## Pseudomonas putida PP_0692 (CreA protein)

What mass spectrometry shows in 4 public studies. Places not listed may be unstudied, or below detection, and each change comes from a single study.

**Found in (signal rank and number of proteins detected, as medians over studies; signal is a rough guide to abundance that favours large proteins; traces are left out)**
cultured cells; #1300 of 2600 (3 studies, 1000 to 1600)

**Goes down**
CRISPRi PP_0751+PP_1317 vs control strain — Pseudomonas putida KT2440 CRISPRi strains engineered for isoprenol production — 1.7-fold (n=3)
50 uM PQQ vs DMSO, start-phase culture — Pseudomonas putida KT2440 cells — 2.9-fold (n=4)